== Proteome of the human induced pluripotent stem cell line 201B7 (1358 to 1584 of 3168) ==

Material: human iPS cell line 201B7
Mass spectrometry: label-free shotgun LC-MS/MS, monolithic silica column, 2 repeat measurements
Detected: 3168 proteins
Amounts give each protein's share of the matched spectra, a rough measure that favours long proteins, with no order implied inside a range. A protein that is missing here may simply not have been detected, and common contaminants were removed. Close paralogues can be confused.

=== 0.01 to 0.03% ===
symbol	protein id	description
ABCD3	P28288	ATP-binding cassette sub-family D member 3
ADD2	P35612	Beta-adducin
ADD3	Q9UEY8	Gamma-adducin
AGO2	Q9UKV8	Protein argonaute-2
ALDH3A2	P51648	Aldehyde dehydrogenase family 3 member A2
ANP32B	Q92688	Acidic leucine-rich nuclear phosphoprotein 32 family member B
ANXA3	P12429	Annexin A3
ANXA7	P20073	Annexin A7
ARF5	P84085	ADP-ribosylation factor 5
ARL2	P36404	ADP-ribosylation factor-like protein 2
ARL8B	Q9NVJ2	ADP-ribosylation factor-like protein 8B
ARPC1B	O15143	Actin-related protein 2/3 complex subunit 1B
ASPSCR1	Q9BZE9	Tether containing UBX domain for GLUT4
ATP6V1C1	P21283	V-type proton ATPase subunit C 1
BCAP31	P51572	B-cell receptor-associated protein 31
BCAS2	O75934	Pre-mRNA-splicing factor SPF27
BLMH	Q13867	Bleomycin hydrolase
BOLA2	Q9H3K6	BolA-like protein 2
BPTF	Q12830	Nucleosome-remodeling factor subunit BPTF
BUD31	P41223	Protein BUD31 homolog
CASK	O14936	Peripheral plasma membrane protein CASK
CD2AP	Q9Y5K6	CD2-associated protein
CELF1	Q92879	CUGBP Elav-like family member 1
CHD7	Q9P2D1	Chromodomain-helicase-DNA-binding protein 7
CHERP	Q8IWX8	Calcium homeostasis endoplasmic reticulum protein
CPSF3	Q9UKF6	Cleavage and polyadenylation specificity factor subunit 3
CPSF7	Q8N684	Cleavage and polyadenylation specificity factor subunit 7
CPT2	P23786	Carnitine O-palmitoyltransferase 2, mitochondrial
CSTF1	Q05048	Cleavage stimulation factor subunit 1
CTBP1	Q13363	C-terminal-binding protein 1
CUL2	Q13617	Cullin-2
CWC27	Q6UX04	Spliceosome-associated protein CWC27 homolog
CYB5A	P00167	Cytochrome b5
CYC1	P08574	Cytochrome c1, heme protein, mitochondrial
CYRIB	Q9NUQ9	CYFIP-related Rac1 interactor B
DBI	P07108	Acyl-CoA-binding protein
DBT	P11182	Lipoamide acyltransferase component of branched-chain alpha-keto acid dehydrogenase complex, mitochondrial
DDX20	Q9UHI6	Probable ATP-dependent RNA helicase DDX20
DDX24	Q9GZR7	ATP-dependent RNA helicase DDX24
DDX39A	O00148	ATP-dependent RNA helicase DDX39A
DHX29	Q7Z478	ATP-dependent RNA helicase DHX29
DIMT1	Q9UNQ2	Dimethyladenosine transferase
DNAAF5	Q86Y56	Dynein axonemal assembly factor 5
DPM1	O60762	Dolichol-phosphate mannosyltransferase subunit 1
ECI1	P42126	Enoyl-CoA delta isomerase 1, mitochondrial
EEA1	Q15075	Early endosome antigen 1
EIF1	P41567	Eukaryotic translation initiation factor 1
EIF3J	O75822	Eukaryotic translation initiation factor 3 subunit J
EIF4E	P06730	Eukaryotic translation initiation factor 4E
ELAC2	Q9BQ52	Zinc phosphodiesterase ELAC protein 2
EMG1	Q92979	Ribosomal RNA small subunit methyltransferase NEP1
ENOPH1	Q9UHY7	Enolase-phosphatase E1
ETFB	P38117	Electron transfer flavoprotein subunit beta
EXOSC7	Q15024	Exosome complex component RRP42
FAF2	Q96CS3	FAS-associated factor 2
FAM162A	Q96A26	Protein FAM162A
FANCD2	Q9BXW9	Fanconi anemia group D2 protein
FIS1	Q9Y3D6	Mitochondrial fission 1 protein
FLOT1	O75955	Flotillin-1
FNBP1L	Q5T0N5	Formin-binding protein 1-like
FUBP3	Q96I24	Far upstream element-binding protein 3
GAA	P10253	Lysosomal alpha-glucosidase
GALNT2	Q10471	Polypeptide N-acetylgalactosaminyltransferase 2
GAR1	Q9NY12	H/ACA ribonucleoprotein complex subunit 1
GDI1	P31150	Rab GDP dissociation inhibitor alpha
GEMIN5	Q8TEQ6	Gem-associated protein 5
GGCT	O75223	Gamma-glutamylcyclotransferase
GGH	Q92820	Gamma-glutamyl hydrolase
GM2A	P17900	Ganglioside GM2 activator
GOLGB1	Q14789	Golgin subfamily B member 1
GOLPH3	Q9H4A6	Golgi phosphoprotein 3
GPX1	P07203	Glutathione peroxidase 1
GRHPR	Q9UBQ7	Glyoxylate reductase/hydroxypyruvate reductase
GSR	P00390	Glutathione reductase, mitochondrial
GTF2E2	P29084	Transcription initiation factor IIE subunit beta
GTF2F1	P35269	General transcription factor IIF subunit 1
H1-10	Q92522	Histone H1.10
H2BC26	Q8N257	Histone H2B type 3-B
HELLS	Q9NRZ9	Lymphoid-specific helicase
HIBADH	P31937	3-hydroxyisobutyrate dehydrogenase, mitochondrial
HPF1	Q9NWY4	Histone PARylation factor 1
HRAS	P01112	GTPase HRas
HSPA14	Q0VDF9	Heat shock 70 kDa protein 14
IDE	P14735	Insulin-degrading enzyme
IK	Q13123	Protein Red
ILVBL	A1L0T0	2-hydroxyacyl-CoA lyase 2
INTS3	Q68E01	Integrator complex subunit 3
IQGAP2	Q13576	Ras GTPase-activating-like protein IQGAP2
ITGA6	P23229	Integrin alpha-6
ITPA	Q9BY32	Inosine triphosphate pyrophosphatase
JPT2	Q9H910	Jupiter microtubule associated homolog 2
KIF4A	O95239	Chromosome-associated kinesin KIF4A
LAMC1	P11047	Laminin subunit gamma-1
LANCL1	O43813	Glutathione S-transferase LANCL1
LBR	Q14739	Delta(14)-sterol reductase LBR
LGALS1	P09382	Galectin-1
LGMN	Q99538	Legumain
LRBA	P50851	Lipopolysaccharide-responsive and beige-like anchor protein
LSM6	P62312	U6 snRNA-associated Sm-like protein LSm6
LUC7L2	Q9Y383	Putative RNA-binding protein Luc7-like 2
MAT2B	Q9NZL9	Methionine adenosyltransferase 2 subunit beta
MCFD2	Q8NI22	Multiple coagulation factor deficiency protein 2
MOB4	Q9Y3A3	MOB-like protein phocein
MPST	P25325	3-mercaptopyruvate sulfurtransferase
MRPL44	Q9H9J2	Large ribosomal subunit protein mL44
MRPS22	P82650	Small ribosomal subunit protein mS22
MRTO4	Q9UKD2	mRNA turnover protein 4 homolog
MYG1	Q9HB07	MYG1 exonuclease
NAA25	Q14CX7	N-alpha-acetyltransferase 25, NatB auxiliary subunit
NAGLU	P54802	Alpha-N-acetylglucosaminidase
NAXE	Q8NCW5	NAD(P)H-hydrate epimerase
NCKAP1	Q9Y2A7	Nck-associated protein 1
NDUFA9	Q16795	NADH dehydrogenase [ubiquinone] 1 alpha subcomplex subunit 9, mitochondrial
NDUFV1	P49821	NADH dehydrogenase [ubiquinone] flavoprotein 1, mitochondrial
NELFB	Q8WX92	Negative elongation factor B
NELFCD	Q8IXH7	Negative elongation factor C/D
NIBAN2	Q96TA1	Protein Niban 2
NIPBL	Q6KC79	Nipped-B-like protein
NOL9	Q5SY16	Polynucleotide 5'-hydroxyl-kinase NOL9
NSF	P46459	Vesicle-fusing ATPase
NUBP2	Q9Y5Y2	Cytosolic Fe-S cluster assembly factor NUBP2
NUDCD1	Q96RS6	NudC domain-containing protein 1
NUP153	P49790	Nuclear pore complex protein Nup153
NUP85	Q9BW27	Nuclear pore complex protein Nup85
NUP88	Q99567	Nuclear pore complex protein Nup88
OCIAD1	Q9NX40	OCIA domain-containing protein 1
OGT	O15294	UDP-N-acetylglucosamine--peptide N-acetylglucosaminyltransferase 110 kDa subunit
ORC2	Q13416	Origin recognition complex subunit 2
ORC3	Q9UBD5	Origin recognition complex subunit 3
ORC4	O43929	Origin recognition complex subunit 4
PCID2	Q5JVF3	PCI domain-containing protein 2
PCNP	Q8WW12	PEST proteolytic signal-containing nuclear protein
PDAP1	Q13442	28 kDa heat- and acid-stable phosphoprotein
PDCD10	Q9BUL8	Programmed cell death protein 10
PDCD5	O14737	Programmed cell death protein 5
PDCL3	Q9H2J4	Phosducin-like protein 3
PFDN2	Q9UHV9	Prefoldin subunit 2
PGM2	Q96G03	Phosphopentomutase
PHF6	Q8IWS0	PHD finger protein 6
PITPNB	P48739	Phosphatidylinositol transfer protein beta isoform
PLK1	P53350	Serine/threonine-protein kinase PLK1
POLR3A	O14802	DNA-directed RNA polymerase III subunit RPC1
PPM1B	O75688	Protein phosphatase 1B
PPME1	Q9Y570	Protein phosphatase methylesterase 1
PPP4R3A	Q6IN85	Serine/threonine-protein phosphatase 4 regulatory subunit 3A
PPP6R3	Q5H9R7	Serine/threonine-protein phosphatase 6 regulatory subunit 3
PRIM1	P49642	DNA primase small subunit
PRIM2	P49643	DNA primase large subunit
PRKCI	P41743	Protein kinase C iota type
PRPF4	O43172	U4/U6 small nuclear ribonucleoprotein Prp4
PSMF1	Q92530	Proteasome inhibitor PI31 subunit
PUM1	Q14671	Pumilio homolog 1
PYCR1	P32322	Pyrroline-5-carboxylate reductase 1, mitochondrial
QDPR	P09417	Dihydropteridine reductase
QSER1	Q2KHR3	Glutamine and serine-rich protein 1
QTRT2	Q9H974	Queuine tRNA-ribosyltransferase accessory subunit 2
RAB3GAP2	Q9H2M9	Rab3 GTPase-activating protein non-catalytic subunit
RAB6A	P20340	Ras-related protein Rab-6A
RBM17	Q96I25	Splicing factor 45
RCOR2	Q8IZ40	REST corepressor 2
RDH11	Q8TC12	Retinol dehydrogenase 11
RFC3	P40938	Replication factor C subunit 3
RHOT2	Q8IXI1	Mitochondrial Rho GTPase 2
RNF20	Q5VTR2	E3 ubiquitin-protein ligase BRE1A
RNPEP	Q9H4A4	Aminopeptidase B
RPL35	P42766	Large ribosomal subunit protein uL29
RPL36	Q9Y3U8	Large ribosomal subunit protein eL36
RPL36A	P83881	Large ribosomal subunit protein eL42
RPL37A	P61513	Large ribosomal subunit protein eL43
RPP30	P78346	Ribonuclease P protein subunit p30
RPRD1B	Q9NQG5	Regulation of nuclear pre-mRNA domain-containing protein 1B
RRP9	O43818	U3 small nucleolar RNA-interacting protein 2
RSU1	Q15404	Ras suppressor protein 1
SACM1L	Q9NTJ5	Phosphatidylinositol-3-phosphatase SAC1
SARS2	Q9NP81	Serine--tRNA ligase, mitochondrial
SCRIB	Q14160	Protein scribble homolog
SCRN1	Q12765	Secernin-1
SEC11A	P67812	Signal peptidase complex catalytic subunit SEC11A
SEC13	P55735	Protein SEC13 homolog
SEC24A	O95486	Protein transport protein Sec24A
SGTA	O43765	Small glutamine-rich tetratricopeptide repeat-containing protein alpha
SH3BGRL	O75368	Adapter SH3BGRL
SIRT1	Q96EB6	NAD-dependent protein deacetylase sirtuin-1
SKIC2	Q15477	Superkiller complex protein 2
SKIC3	Q6PGP7	Superkiller complex protein 3
SLC29A1	Q99808	Equilibrative nucleoside transporter 1
SMPD4	Q9NXE4	Sphingomyelin phosphodiesterase 4
SNRPGP15	A8MWD9	Putative small nuclear ribonucleoprotein G-like protein 15
SNW1	Q13573	SNW domain-containing protein 1
SNX12	Q9UMY4	Sorting nexin-12
SNX5	Q9Y5X3	Sorting nexin-5
SOD2	P04179	Superoxide dismutase [Mn], mitochondrial
SORL1	Q92673	Sortilin-related receptor
SRSF2	Q01130	Serine/arginine-rich splicing factor 2
SSR1	P43307	Translocon-associated protein subunit alpha
SYAP1	Q96A49	Synapse-associated protein 1
TBC1D15	Q8TC07	TBC1 domain family member 15
THY1	P04216	Thy-1 membrane glycoprotein
THYN1	Q9P016	Thymocyte nuclear protein 1
TIMM50	Q3ZCQ8	Mitochondrial import inner membrane translocase subunit TIM50
TKFC	Q3LXA3	Triokinase/FMN cyclase
TMA16	Q96EY4	Translation machinery-associated protein 16
TMED2	Q15363	Transmembrane emp24 domain-containing protein 2
TMED7	Q9Y3B3	Transmembrane emp24 domain-containing protein 7
TMEM214	Q6NUQ4	Transmembrane protein 214
TMEM33	P57088	Transmembrane protein 33
TMSB10	P63313	Thymosin beta-10
TP53BP1	Q12888	TP53-binding protein 1
TRIP12	Q14669	E3 ubiquitin-protein ligase TRIP12
TRMT1L	Q7Z2T5	tRNA (guanine(27)-N(2))-dimethyltransferase
TSFM	P43897	Elongation factor Ts, mitochondrial
TWF2	Q6IBS0	Twinfilin-2
TXLNA	P40222	Alpha-taxilin
TXNDC17	Q9BRA2	Thioredoxin domain-containing protein 17
TXNRD1	Q16881	Thioredoxin reductase 1, cytoplasmic
UBA6	A0AVT1	Ubiquitin-like modifier-activating enzyme 6
UBE2M	P61081	NEDD8-conjugating enzyme Ubc12
UBLCP1	Q8WVY7	Ubiquitin-like domain-containing CTD phosphatase 1
URB1	O60287	Nucleolar pre-ribosomal-associated protein 1
UROD	P06132	Uroporphyrinogen decarboxylase
USP48	Q86UV5	Ubiquitin carboxyl-terminal hydrolase 48
VAPB	O95292	Vesicle-associated membrane protein-associated protein B/C
VPS4B	O75351	Vacuolar protein sorting-associated protein 4B
VTA1	Q9NP79	Vacuolar protein sorting-associated protein VTA1 homolog
YLPM1	P49750	YLP motif-containing protein 1
ZNF281	Q9Y2X9	Zinc finger protein 281
ZNF638	Q14966	Zinc finger protein 638